**Proteins in human skeletal muscle interstitial fluid at rest, sampled by microdialysis (1 to 191 of 383)**

Microdialysis places a fine probe with a semi-permeable membrane into living skeletal muscle, and molecules from the fluid bathing the fibres diffuse across it into a perfusate that is collected. These samples were taken from healthy adults before a bout of exhaustive exercise and show the resting interstitial proteome, which reflects leakage and secretion from muscle fibres, blood and resident cells.

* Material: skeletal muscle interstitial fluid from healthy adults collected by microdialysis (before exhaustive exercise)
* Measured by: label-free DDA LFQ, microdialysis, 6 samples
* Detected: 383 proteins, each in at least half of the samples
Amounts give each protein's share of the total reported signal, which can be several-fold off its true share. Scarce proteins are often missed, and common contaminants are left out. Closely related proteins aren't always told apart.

{"Gene": "MB", "Accession": "P02144", "Protein": "Myoglobin", "Abundance (%)": 22, "Seen in": "6/6"}
{"Gene": "FGA", "Accession": "P02671", "Protein": "Fibrinogen alpha chain", "Abundance (%)": 9.6, "Seen in": "6/6"}
{"Gene": "TMSB4X", "Accession": "P62328", "Protein": "Thymosin beta-4", "Abundance (%)": 3.2, "Seen in": "5/6"}
{"Gene": "ALB", "Accession": "P02768", "Protein": "Albumin", "Abundance (%)": 2.9, "Seen in": "6/6"}
{"Gene": "MYH7", "Accession": "P12883", "Protein": "Myosin-7", "Abundance (%)": 2.7, "Seen in": "6/6"}
{"Gene": "UBC/UBB", "Accession": "P0CG48", "Protein": "Polyubiquitin-C", "Abundance (%)": 2.3, "Seen in": "6/6"}
{"Gene": "FGG", "Accession": "P02679", "Protein": "Fibrinogen gamma chain", "Abundance (%)": 2.2, "Seen in": "6/6"}
{"Gene": "H1-5", "Accession": "P16401", "Protein": "Histone H1.5", "Abundance (%)": 2, "Seen in": "6/6"}
{"Gene": "LDB3", "Accession": "A0A0S2Z530", "Protein": "LIM domain binding 3 isoform 1", "Abundance (%)": 1.4, "Seen in": "6/6"}
{"Gene": "LYZ", "Accession": "P61626", "Protein": "Lysozyme C", "Abundance (%)": 1.3, "Seen in": "6/6"}
{"Gene": "CA1", "Accession": "P00915", "Protein": "Carbonic anhydrase 1", "Abundance (%)": 1.3, "Seen in": "6/6"}
{"Gene": "ACTA1", "Accession": "P68133", "Protein": "Actin, alpha skeletal muscle", "Abundance (%)": 1.1, "Seen in": "6/6"}
{"Gene": "TNNI1", "Accession": "P19237", "Protein": "Troponin I, slow skeletal muscle", "Abundance (%)": 1.1, "Seen in": "6/6"}
{"Gene": "PDLIM5", "Accession": "H0YBI4", "Protein": "PDZ and LIM domain 5", "Abundance (%)": 0.97, "Seen in": "6/6"}
{"Gene": "B7Z5V0", "Accession": "B7Z5V0", "Protein": "cDNA FLJ53647, highly similar to Four and a half LIM domains protein 1", "Abundance (%)": 0.87, "Seen in": "6/6"}
{"Gene": "PFN1", "Accession": "P07737", "Protein": "Profilin-1", "Abundance (%)": 0.85, "Seen in": "6/6"}
{"Gene": "CA3", "Accession": "B4DUJ3", "Protein": "", "Abundance (%)": 0.74, "Seen in": "6/6"}
{"Gene": "MYOZ1", "Accession": "Q9NP98", "Protein": "Myozenin-1", "Abundance (%)": 0.66, "Seen in": "6/6"}
{"Gene": "MYH2", "Accession": "Q9UKX2", "Protein": "Myosin-2", "Abundance (%)": 0.55, "Seen in": "6/6"}
{"Gene": "C4A", "Accession": "P0C0L4", "Protein": "Complement C4-A", "Abundance (%)": 0.54, "Seen in": "6/6"}
{"Gene": "H1-4", "Accession": "P10412", "Protein": "Histone H1.4", "Abundance (%)": 0.53, "Seen in": "6/6"}
{"Gene": "H1-2", "Accession": "P16403", "Protein": "Histone H1.2", "Abundance (%)": 0.52, "Seen in": "6/6"}
{"Gene": "TTN", "Accession": "Q8WZ42", "Protein": "Titin", "Abundance (%)": 0.47, "Seen in": "6/6"}
{"Gene": "SERPINA1", "Accession": "A0A0G2JRN3", "Protein": "Serpin family A member 1", "Abundance (%)": 0.46, "Seen in": "6/6"}
{"Gene": "TNNT3", "Accession": "C9JZN9", "Protein": "Troponin T, fast skeletal muscle", "Abundance (%)": 0.46, "Seen in": "6/6"}
{"Gene": "S100A9", "Accession": "P06702", "Protein": "Protein S100-A9", "Abundance (%)": 0.44, "Seen in": "6/6"}
{"Gene": "SH3BGRL3", "Accession": "Q9H299", "Protein": "SH3 domain-binding glutamic acid-rich-like protein 3", "Abundance (%)": 0.39, "Seen in": "6/6"}
{"Gene": "BIN1", "Accession": "A0A024RAI6", "Protein": "Myc box-dependent-interacting protein 1", "Abundance (%)": 0.38, "Seen in": "6/6"}
{"Gene": "PDLIM3", "Accession": "Q53GG5", "Protein": "PDZ and LIM domain protein 3", "Abundance (%)": 0.33, "Seen in": "6/6"}
{"Gene": "B2M", "Accession": "P61769", "Protein": "Beta-2-microglobulin", "Abundance (%)": 0.3, "Seen in": "6/6"}
{"Gene": "TTR", "Accession": "P02766", "Protein": "Transthyretin", "Abundance (%)": 0.29, "Seen in": "6/6"}
{"Gene": "HSPA8", "Accession": "P11142", "Protein": "Heat shock cognate 71 kDa protein", "Abundance (%)": 0.28, "Seen in": "6/6"}
{"Gene": "FABP3", "Accession": "P05413", "Protein": "Fatty acid-binding protein, heart", "Abundance (%)": 0.28, "Seen in": "6/6"}
{"Gene": "PPBP", "Accession": "P02775", "Protein": "Platelet basic protein", "Abundance (%)": 0.27, "Seen in": "6/6"}
{"Gene": "FGB", "Accession": "P02675", "Protein": "Fibrinogen beta chain", "Abundance (%)": 0.27, "Seen in": "6/6"}
{"Gene": "TNNI2", "Accession": "A0A024RCB0", "Protein": "", "Abundance (%)": 0.27, "Seen in": "6/6"}
{"Gene": "ACTB/ACTG1", "Accession": "P60709", "Protein": "Actin, cytoplasmic 1", "Abundance (%)": 0.26, "Seen in": "6/6"}
{"Gene": "GAPDH", "Accession": "P04406", "Protein": "Glyceraldehyde-3-phosphate dehydrogenase", "Abundance (%)": 0.25, "Seen in": "6/6"}
{"Gene": "DBI", "Accession": "P07108", "Protein": "Acyl-CoA-binding protein", "Abundance (%)": 0.24, "Seen in": "6/6"}
{"Gene": "HMGN2/HMGN3", "Accession": "P05204", "Protein": "Non-histone chromosomal protein HMG-17", "Abundance (%)": 0.24, "Seen in": "4/6"}
{"Gene": "HSPB1", "Accession": "P04792", "Protein": "Heat shock protein beta-1", "Abundance (%)": 0.24, "Seen in": "6/6"}
{"Gene": "BLVRB", "Accession": "P30043", "Protein": "Flavin reductase (NADPH)", "Abundance (%)": 0.24, "Seen in": "6/6"}
{"Gene": "PPIA", "Accession": "P62937", "Protein": "Peptidyl-prolyl cis-trans isomerase A", "Abundance (%)": 0.23, "Seen in": "6/6"}
{"Gene": "F2", "Accession": "P00734", "Protein": "Prothrombin", "Abundance (%)": 0.23, "Seen in": "6/6"}
{"Gene": "A2M", "Accession": "P01023", "Protein": "Alpha-2-macroglobulin", "Abundance (%)": 0.22, "Seen in": "6/6"}
{"Gene": "AAMDC", "Accession": "Q9H7C9", "Protein": "Mth938 domain-containing protein", "Abundance (%)": 0.22, "Seen in": "6/6"}
{"Gene": "NEB", "Accession": "P20929", "Protein": "Nebulin", "Abundance (%)": 0.21, "Seen in": "6/6"}
{"Gene": "TXN", "Accession": "P10599", "Protein": "Thioredoxin", "Abundance (%)": 0.2, "Seen in": "6/6"}
{"Gene": "TF", "Accession": "A0A0K0K1H8", "Protein": "", "Abundance (%)": 0.19, "Seen in": "6/6"}
{"Gene": "VIM", "Accession": "P08670", "Protein": "Vimentin", "Abundance (%)": 0.19, "Seen in": "6/6"}
{"Gene": "ACYP2", "Accession": "P14621", "Protein": "Acylphosphatase-2", "Abundance (%)": 0.19, "Seen in": "6/6"}
{"Gene": "PHPT1", "Accession": "Q9NRX4", "Protein": "14 kDa phosphohistidine phosphatase", "Abundance (%)": 0.19, "Seen in": "6/6"}
{"Gene": "FGG", "Accession": "D3DP16", "Protein": "", "Abundance (%)": 0.19, "Seen in": "5/6"}
{"Gene": "TPM2", "Accession": "P07951", "Protein": "Tropomyosin beta chain", "Abundance (%)": 0.19, "Seen in": "6/6"}
{"Gene": "TNNT1", "Accession": "P13805", "Protein": "Troponin T, slow skeletal muscle", "Abundance (%)": 0.18, "Seen in": "6/6"}
{"Gene": "CAVIN2", "Accession": "O95810", "Protein": "Caveolae-associated protein 2", "Abundance (%)": 0.18, "Seen in": "6/6"}
{"Gene": "CRYAB", "Accession": "P02511", "Protein": "Alpha-crystallin B chain", "Abundance (%)": 0.16, "Seen in": "6/6"}
{"Gene": "AK1", "Accession": "P00568", "Protein": "Adenylate kinase isoenzyme 1", "Abundance (%)": 0.16, "Seen in": "6/6"}
{"Gene": "CSTB", "Accession": "P04080", "Protein": "Cystatin-B", "Abundance (%)": 0.14, "Seen in": "6/6"}
{"Gene": "H2AC7/H2AJ/H2AC14/…", "Accession": "P20671", "Protein": "Histone H2A type 1-D", "Abundance (%)": 0.14, "Seen in": "6/6"}
{"Gene": "PEBP1", "Accession": "P30086", "Protein": "Phosphatidylethanolamine-binding protein 1", "Abundance (%)": 0.14, "Seen in": "6/6"}
{"Gene": "FKBP1A", "Accession": "P62942", "Protein": "Peptidyl-prolyl cis-trans isomerase FKBP1A", "Abundance (%)": 0.14, "Seen in": "6/6"}
{"Gene": "DES", "Accession": "P17661", "Protein": "Desmin", "Abundance (%)": 0.14, "Seen in": "6/6"}
{"Gene": "S100A8", "Accession": "P05109", "Protein": "Protein S100-A8", "Abundance (%)": 0.14, "Seen in": "6/6"}
{"Gene": "CA2", "Accession": "P00918", "Protein": "Carbonic anhydrase 2", "Abundance (%)": 0.14, "Seen in": "6/6"}
{"Gene": "SYNPO2", "Accession": "Q9UMS6", "Protein": "Synaptopodin-2", "Abundance (%)": 0.12, "Seen in": "6/6"}
{"Gene": "PLG", "Accession": "P00747", "Protein": "Plasminogen", "Abundance (%)": 0.12, "Seen in": "6/6"}
{"Gene": "SPTB", "Accession": "P11277", "Protein": "Spectrin beta chain, erythrocytic", "Abundance (%)": 0.12, "Seen in": "6/6"}
{"Gene": "ZYX", "Accession": "Q15942", "Protein": "Zyxin", "Abundance (%)": 0.12, "Seen in": "5/6"}
{"Gene": "ORM1", "Accession": "P02763", "Protein": "Alpha-1-acid glycoprotein 1", "Abundance (%)": 0.12, "Seen in": "6/6"}
{"Gene": "H2BC9/H2BC18/H2BC17", "Accession": "Q93079", "Protein": "Histone H2B type 1-H", "Abundance (%)": 0.12, "Seen in": "6/6"}
{"Gene": "MYOT", "Accession": "Q9UBF9", "Protein": "Myotilin", "Abundance (%)": 0.11, "Seen in": "6/6"}
{"Gene": "MYH1", "Accession": "P12882", "Protein": "Myosin-1", "Abundance (%)": 0.11, "Seen in": "6/6"}
{"Gene": "C3", "Accession": "P01024", "Protein": "Complement C3", "Abundance (%)": 0.11, "Seen in": "6/6"}
{"Gene": "SPTA1", "Accession": "P02549", "Protein": "Spectrin alpha chain, erythrocytic 1", "Abundance (%)": 0.11, "Seen in": "6/6"}
{"Gene": "PYGM", "Accession": "P11217", "Protein": "Glycogen phosphorylase, muscle form", "Abundance (%)": 0.1, "Seen in": "6/6"}
{"Gene": "APOA4", "Accession": "P06727", "Protein": "Apolipoprotein A-IV", "Abundance (%)": 0.1, "Seen in": "6/6"}
{"Gene": "A0A384MDQ7", "Accession": "A0A384MDQ7", "Protein": "Epididymis secretory sperm binding protein", "Abundance (%)": 0.1, "Seen in": "5/6"}
{"Gene": "F13A1", "Accession": "P00488", "Protein": "Coagulation factor XIII A chain", "Abundance (%)": 0.1, "Seen in": "6/6"}
{"Gene": "DKFZp451H115", "Accession": "Q8N3R4", "Protein": "Myosin-binding protein C, slow-type", "Abundance (%)": 0.1, "Seen in": "6/6"}
{"Gene": "SOD1", "Accession": "P00441", "Protein": "Superoxide dismutase [Cu-Zn]", "Abundance (%)": 0.099, "Seen in": "6/6"}
{"Gene": "TPM1", "Accession": "P09493", "Protein": "Tropomyosin alpha-1 chain", "Abundance (%)": 0.095, "Seen in": "5/6"}
{"Gene": "IGHG1", "Accession": "P01857", "Protein": "Immunoglobulin heavy constant gamma 1", "Abundance (%)": 0.091, "Seen in": "6/6"}
{"Gene": "HEL-213", "Accession": "V9HW34", "Protein": "Epididymis luminal protein 213", "Abundance (%)": 0.087, "Seen in": "6/6"}
{"Gene": "CTSG", "Accession": "P08311", "Protein": "Cathepsin G", "Abundance (%)": 0.085, "Seen in": "6/6"}
{"Gene": "MYOM1", "Accession": "P52179", "Protein": "Myomesin-1", "Abundance (%)": 0.083, "Seen in": "6/6"}
{"Gene": "H1-0", "Accession": "P07305", "Protein": "Histone H1.0", "Abundance (%)": 0.083, "Seen in": "6/6"}
{"Gene": "APOA1", "Accession": "P02647", "Protein": "Apolipoprotein A-I", "Abundance (%)": 0.082, "Seen in": "6/6"}
{"Gene": "MYL3", "Accession": "P08590", "Protein": "Myosin light chain 3", "Abundance (%)": 0.079, "Seen in": "5/6"}
{"Gene": "HMGB2", "Accession": "P26583", "Protein": "High mobility group protein B2", "Abundance (%)": 0.079, "Seen in": "6/6"}
{"Gene": "VASP", "Accession": "P50552", "Protein": "Vasodilator-stimulated phosphoprotein", "Abundance (%)": 0.077, "Seen in": "6/6"}
{"Gene": "CSRP3", "Accession": "P50461", "Protein": "Cysteine and glycine-rich protein 3", "Abundance (%)": 0.077, "Seen in": "5/6"}
{"Gene": "CLU", "Accession": "P10909", "Protein": "Clusterin", "Abundance (%)": 0.077, "Seen in": "6/6"}
{"Gene": "SNCA", "Accession": "P37840", "Protein": "Alpha-synuclein", "Abundance (%)": 0.075, "Seen in": "6/6"}
{"Gene": "CALD1", "Accession": "Q05682", "Protein": "Caldesmon", "Abundance (%)": 0.073, "Seen in": "6/6"}
{"Gene": "PRDX2", "Accession": "P32119", "Protein": "Peroxiredoxin-2", "Abundance (%)": 0.072, "Seen in": "6/6"}
{"Gene": "TPI1", "Accession": "P60174", "Protein": "Triosephosphate isomerase", "Abundance (%)": 0.072, "Seen in": "6/6"}
{"Gene": "PFKM", "Accession": "P08237", "Protein": "ATP-dependent 6-phosphofructokinase, muscle type", "Abundance (%)": 0.072, "Seen in": "6/6"}
{"Gene": "CKM", "Accession": "P06732", "Protein": "Creatine kinase M-type", "Abundance (%)": 0.07, "Seen in": "6/6"}
{"Gene": "NRAP", "Accession": "Q86VF7", "Protein": "Nebulin-related-anchoring protein", "Abundance (%)": 0.067, "Seen in": "6/6"}
{"Gene": "TPM3-ROS1", "Accession": "A0A2R2Y2Q3", "Protein": "Tyrosine-protein kinase receptor", "Abundance (%)": 0.067, "Seen in": "6/6"}
{"Gene": "ARHGDIB", "Accession": "P52566", "Protein": "Rho GDP-dissociation inhibitor 2", "Abundance (%)": 0.064, "Seen in": "6/6"}
{"Gene": "HBG2", "Accession": "P69892", "Protein": "Hemoglobin subunit gamma-2", "Abundance (%)": 0.062, "Seen in": "6/6"}
{"Gene": "AZGP1", "Accession": "P25311", "Protein": "Zinc-alpha-2-glycoprotein", "Abundance (%)": 0.062, "Seen in": "6/6"}
{"Gene": "TLN1", "Accession": "Q9Y490", "Protein": "Talin-1", "Abundance (%)": 0.061, "Seen in": "6/6"}
{"Gene": "HSP90AA1", "Accession": "P07900", "Protein": "Heat shock protein HSP 90-alpha", "Abundance (%)": 0.059, "Seen in": "4/6"}
{"Gene": "MAP4", "Accession": "P27816", "Protein": "Microtubule-associated protein 4", "Abundance (%)": 0.058, "Seen in": "6/6"}
{"Gene": "MYBPC2", "Accession": "Q14324", "Protein": "Myosin-binding protein C, fast-type", "Abundance (%)": 0.057, "Seen in": "6/6"}
{"Gene": "HMGB1/HMGB1P1", "Accession": "P09429", "Protein": "High mobility group protein B1", "Abundance (%)": 0.056, "Seen in": "6/6"}
{"Gene": "IGL@", "Accession": "Q8N355", "Protein": "IGL@ protein", "Abundance (%)": 0.055, "Seen in": "5/6"}
{"Gene": "EPB41", "Accession": "P11171", "Protein": "Protein 4.1", "Abundance (%)": 0.055, "Seen in": "6/6"}
{"Gene": "V9H1D9", "Accession": "V9H1D9", "Protein": "Alpha globin", "Abundance (%)": 0.052, "Seen in": "4/6"}
{"Gene": "H4C1", "Accession": "P62805", "Protein": "Histone H4", "Abundance (%)": 0.05, "Seen in": "6/6"}
{"Gene": "YBX3", "Accession": "P16989", "Protein": "Y-box-binding protein 3", "Abundance (%)": 0.049, "Seen in": "6/6"}
{"Gene": "GSN", "Accession": "P06396", "Protein": "Gelsolin", "Abundance (%)": 0.049, "Seen in": "6/6"}
{"Gene": "MYH3", "Accession": "P11055", "Protein": "Myosin-3", "Abundance (%)": 0.048, "Seen in": "3/6"}
{"Gene": "HPX", "Accession": "P02790", "Protein": "Hemopexin", "Abundance (%)": 0.048, "Seen in": "5/6"}
{"Gene": "MYL1", "Accession": "P05976", "Protein": "Myosin light chain 1/3, skeletal muscle isoform", "Abundance (%)": 0.047, "Seen in": "6/6"}
{"Gene": "EEF1A1P5/EEF1A1", "Accession": "Q5VTE0", "Protein": "Putative elongation factor 1-alpha-like 3", "Abundance (%)": 0.045, "Seen in": "6/6"}
{"Gene": "CAP1", "Accession": "Q01518", "Protein": "Adenylyl cyclase-associated protein 1", "Abundance (%)": 0.045, "Seen in": "4/6"}
{"Gene": "KNG1", "Accession": "P01042", "Protein": "Kininogen-1", "Abundance (%)": 0.044, "Seen in": "6/6"}
{"Gene": "EEF1A2", "Accession": "Q05639", "Protein": "Elongation factor 1-alpha 2", "Abundance (%)": 0.043, "Seen in": "5/6"}
{"Gene": "ORM2", "Accession": "P19652", "Protein": "Alpha-1-acid glycoprotein 2", "Abundance (%)": 0.042, "Seen in": "4/6"}
{"Gene": "ITIH4", "Accession": "B7ZKJ8", "Protein": "ITIH4 protein", "Abundance (%)": 0.041, "Seen in": "6/6"}
{"Gene": "LASP1", "Accession": "Q14847", "Protein": "LIM and SH3 domain protein 1", "Abundance (%)": 0.04, "Seen in": "6/6"}
{"Gene": "ACTN2", "Accession": "P35609", "Protein": "Alpha-actinin-2", "Abundance (%)": 0.04, "Seen in": "6/6"}
{"Gene": "S100A1", "Accession": "P23297", "Protein": "Protein S100-A1", "Abundance (%)": 0.04, "Seen in": "5/6"}
{"Gene": "PKM2", "Accession": "H3BQ34", "Protein": "Pyruvate kinase", "Abundance (%)": 0.039, "Seen in": "6/6"}
{"Gene": "ENO1", "Accession": "P06733", "Protein": "Alpha-enolase", "Abundance (%)": 0.039, "Seen in": "6/6"}
{"Gene": "MYL11", "Accession": "Q96A32", "Protein": "Myosin regulatory light chain 11", "Abundance (%)": 0.038, "Seen in": "6/6"}
{"Gene": "HRG", "Accession": "P04196", "Protein": "Histidine-rich glycoprotein", "Abundance (%)": 0.038, "Seen in": "3/6"}
{"Gene": "PDLIM7", "Accession": "Q9NR12", "Protein": "PDZ and LIM domain protein 7", "Abundance (%)": 0.037, "Seen in": "6/6"}
{"Gene": "ANK1", "Accession": "P16157", "Protein": "Ankyrin-1", "Abundance (%)": 0.037, "Seen in": "6/6"}
{"Gene": "RAN", "Accession": "P62826", "Protein": "GTP-binding nuclear protein Ran", "Abundance (%)": 0.037, "Seen in": "6/6"}
{"Gene": "MYH9", "Accession": "P35579", "Protein": "Myosin-9", "Abundance (%)": 0.036, "Seen in": "6/6"}
{"Gene": "TUBA1B/TUBA1A/TUBA1C", "Accession": "P68363", "Protein": "Tubulin alpha-1B chain", "Abundance (%)": 0.035, "Seen in": "6/6"}
{"Gene": "PLIN4", "Accession": "Q96Q06", "Protein": "Perilipin-4", "Abundance (%)": 0.034, "Seen in": "6/6"}
{"Gene": "H1-10", "Accession": "Q92522", "Protein": "Histone H1.10", "Abundance (%)": 0.034, "Seen in": "5/6"}
{"Gene": "IGHA1", "Accession": "P01876", "Protein": "Immunoglobulin heavy constant alpha 1", "Abundance (%)": 0.033, "Seen in": "4/6"}
{"Gene": "MYL2", "Accession": "A0A590UJU8", "Protein": "Myosin light chain 2", "Abundance (%)": 0.033, "Seen in": "6/6"}
{"Gene": "CFL1", "Accession": "P23528", "Protein": "Cofilin-1", "Abundance (%)": 0.032, "Seen in": "6/6"}
{"Gene": "HBA2", "Accession": "Q96T46", "Protein": "Hemoglobin alpha 2", "Abundance (%)": 0.032, "Seen in": "3/6"}
{"Gene": "CFD", "Accession": "P00746", "Protein": "Complement factor D", "Abundance (%)": 0.032, "Seen in": "5/6"}
{"Gene": "SYNPO", "Accession": "Q8N3V7", "Protein": "Synaptopodin", "Abundance (%)": 0.031, "Seen in": "6/6"}
{"Gene": "FLNC", "Accession": "Q14315", "Protein": "Filamin-C", "Abundance (%)": 0.031, "Seen in": "6/6"}
{"Gene": "HAGH", "Accession": "Q16775", "Protein": "Hydroxyacylglutathione hydrolase, mitochondrial", "Abundance (%)": 0.031, "Seen in": "6/6"}
{"Gene": "RNASE2", "Accession": "P10153", "Protein": "Non-secretory ribonuclease", "Abundance (%)": 0.031, "Seen in": "5/6"}
{"Gene": "MTPN", "Accession": "P58546", "Protein": "Myotrophin", "Abundance (%)": 0.03, "Seen in": "5/6"}
{"Gene": "SERPINA3", "Accession": "P01011", "Protein": "Alpha-1-antichymotrypsin", "Abundance (%)": 0.03, "Seen in": "5/6"}
{"Gene": "NAP1L4", "Accession": "Q99733", "Protein": "Nucleosome assembly protein 1-like 4", "Abundance (%)": 0.029, "Seen in": "6/6"}
{"Gene": "NACA", "Accession": "E9PAV3", "Protein": "Nascent polypeptide-associated complex subunit alpha, muscle-specific form", "Abundance (%)": 0.029, "Seen in": "6/6"}
{"Gene": "YWHAZ", "Accession": "P63104", "Protein": "14-3-3 protein zeta/delta", "Abundance (%)": 0.029, "Seen in": "6/6"}
{"Gene": "RBP4", "Accession": "P02753", "Protein": "Retinol-binding protein 4", "Abundance (%)": 0.028, "Seen in": "4/6"}
{"Gene": "HMGA1", "Accession": "P17096", "Protein": "High mobility group protein HMG-I/HMG-Y", "Abundance (%)": 0.028, "Seen in": "4/6"}
{"Gene": "SMYD1", "Accession": "Q8NB12", "Protein": "Histone-lysine N-methyltransferase SMYD1", "Abundance (%)": 0.028, "Seen in": "5/6"}
{"Gene": "TUBB", "Accession": "P07437", "Protein": "Tubulin beta chain", "Abundance (%)": 0.027, "Seen in": "6/6"}
{"Gene": "ANKRD2", "Accession": "Q9GZV1", "Protein": "Ankyrin repeat domain-containing protein 2", "Abundance (%)": 0.027, "Seen in": "5/6"}
{"Gene": "ALDOA", "Accession": "P04075", "Protein": "Fructose-bisphosphate aldolase A", "Abundance (%)": 0.027, "Seen in": "6/6"}
{"Gene": "ABRACL", "Accession": "Q9P1F3", "Protein": "Costars family protein ABRACL", "Abundance (%)": 0.027, "Seen in": "3/6"}
{"Gene": "HSPB6", "Accession": "O14558", "Protein": "Heat shock protein beta-6", "Abundance (%)": 0.026, "Seen in": "6/6"}
{"Gene": "AHSG", "Accession": "P02765", "Protein": "Alpha-2-HS-glycoprotein", "Abundance (%)": 0.026, "Seen in": "5/6"}
{"Gene": "TAGLN2", "Accession": "P37802", "Protein": "Transgelin-2", "Abundance (%)": 0.025, "Seen in": "6/6"}
{"Gene": "MAPT", "Accession": "P10636", "Protein": "Microtubule-associated protein tau", "Abundance (%)": 0.025, "Seen in": "6/6"}
{"Gene": "SH3BGRL", "Accession": "O75368", "Protein": "Adapter SH3BGRL", "Abundance (%)": 0.025, "Seen in": "6/6"}
{"Gene": "FN1", "Accession": "P02751", "Protein": "Fibronectin", "Abundance (%)": 0.025, "Seen in": "6/6"}
{"Gene": "PLEC", "Accession": "Q15149", "Protein": "Plectin", "Abundance (%)": 0.025, "Seen in": "6/6"}
{"Gene": "CST3", "Accession": "P01034", "Protein": "Cystatin-C", "Abundance (%)": 0.025, "Seen in": "5/6"}
{"Gene": "AHNAK", "Accession": "Q09666", "Protein": "Neuroblast differentiation-associated protein AHNAK", "Abundance (%)": 0.024, "Seen in": "6/6"}
{"Gene": "HNRNPK", "Accession": "P61978", "Protein": "Heterogeneous nuclear ribonucleoprotein K", "Abundance (%)": 0.024, "Seen in": "6/6"}
{"Gene": "MUSTN1", "Accession": "Q8IVN3", "Protein": "Musculoskeletal embryonic nuclear protein 1", "Abundance (%)": 0.024, "Seen in": "4/6"}
{"Gene": "MYOM2", "Accession": "P54296", "Protein": "Myomesin-2", "Abundance (%)": 0.024, "Seen in": "6/6"}
{"Gene": "MYH4", "Accession": "Q9Y623", "Protein": "Myosin-4", "Abundance (%)": 0.023, "Seen in": "6/6"}
{"Gene": "SERPIND1", "Accession": "P05546", "Protein": "Heparin cofactor 2", "Abundance (%)": 0.023, "Seen in": "5/6"}
{"Gene": "ENSA", "Accession": "O43768", "Protein": "Alpha-endosulfine", "Abundance (%)": 0.023, "Seen in": "5/6"}
{"Gene": "DMTN", "Accession": "Q08495", "Protein": "Dematin", "Abundance (%)": 0.023, "Seen in": "6/6"}
{"Gene": "TRIM72", "Accession": "Q6ZMU5", "Protein": "Tripartite motif-containing protein 72", "Abundance (%)": 0.023, "Seen in": "3/6"}
{"Gene": "LMNA", "Accession": "P02545", "Protein": "Prelamin-A/C", "Abundance (%)": 0.023, "Seen in": "6/6"}
{"Gene": "PRDX1", "Accession": "Q06830", "Protein": "Peroxiredoxin-1", "Abundance (%)": 0.023, "Seen in": "6/6"}
{"Gene": "LBR", "Accession": "Q14739", "Protein": "Delta(14)-sterol reductase LBR", "Abundance (%)": 0.022, "Seen in": "3/6"}
{"Gene": "FLNA", "Accession": "P21333", "Protein": "Filamin-A", "Abundance (%)": 0.022, "Seen in": "6/6"}
{"Gene": "BAG3", "Accession": "O95817", "Protein": "BAG family molecular chaperone regulator 3", "Abundance (%)": 0.022, "Seen in": "5/6"}
{"Gene": "LGALS1", "Accession": "P09382", "Protein": "Galectin-1", "Abundance (%)": 0.022, "Seen in": "6/6"}
{"Gene": "HP1BP3", "Accession": "Q5SSJ5", "Protein": "Heterochromatin protein 1-binding protein 3", "Abundance (%)": 0.022, "Seen in": "5/6"}
{"Gene": "LGALS7", "Accession": "P47929", "Protein": "Galectin-7", "Abundance (%)": 0.022, "Seen in": "6/6"}
{"Gene": "COTL1", "Accession": "Q14019", "Protein": "Coactosin-like protein", "Abundance (%)": 0.021, "Seen in": "5/6"}
{"Gene": "JPH1", "Accession": "Q9HDC5", "Protein": "Junctophilin-1", "Abundance (%)": 0.021, "Seen in": "6/6"}
{"Gene": "NPM1", "Accession": "P06748", "Protein": "Nucleophosmin", "Abundance (%)": 0.021, "Seen in": "4/6"}
{"Gene": "HNRNPC", "Accession": "P07910", "Protein": "Heterogeneous nuclear ribonucleoproteins C1/C2", "Abundance (%)": 0.021, "Seen in": "6/6"}
{"Gene": "CAT", "Accession": "P04040", "Protein": "Catalase", "Abundance (%)": 0.02, "Seen in": "6/6"}
{"Gene": "PARK7", "Accession": "Q99497", "Protein": "Parkinson disease protein 7", "Abundance (%)": 0.02, "Seen in": "5/6"}
{"Gene": "VCL", "Accession": "P18206", "Protein": "Vinculin", "Abundance (%)": 0.02, "Seen in": "5/6"}

Myoglobin leads the list, and sarcomeric proteins such as myosin-7, alpha-skeletal actin, slow troponin I, LDB3 and myozenin-1 are prominent, consistent with muscle proteins passing into the interstitial space. Fibrinogen and carbonic anhydrase 1 also rank highly, which may partly reflect local bleeding from probe insertion. Values are each protein's share of total measured protein intensity, not absolute amounts.